Title: I79_003570 Isocitrate dehydrogenase, Cricetulus griseus [G3H0B5]

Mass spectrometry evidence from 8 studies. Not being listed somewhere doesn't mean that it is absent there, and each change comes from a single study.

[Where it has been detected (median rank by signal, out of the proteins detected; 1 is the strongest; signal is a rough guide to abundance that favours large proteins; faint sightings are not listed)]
CHO-K1GS cells: no. 240 of 4700 (1 study)
CHO-K1 cells: no. 290 of 3000 (5 studies, 180 to 490)
CHO cells: no. 260 of 1100 (1 study)
V79 cells: no. 430 of 2200 (1 study)

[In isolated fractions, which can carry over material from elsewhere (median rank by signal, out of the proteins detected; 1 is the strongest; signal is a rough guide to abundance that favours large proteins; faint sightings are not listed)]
CHO cells, subcellular fractions pooled: no. 220 of 4600 (1 study)

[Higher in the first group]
CHO DP-12 cells in fed-batch suspension culture, day 6 | concentrated feed (hyperosmolality) vs control medium addition, day 6 | 1.5x (n=4)
CHO DP-12 cells in fed-batch suspension culture, day 8 | concentrated feed (hyperosmolality) vs control medium addition, day 8 | 1.8x (n=4)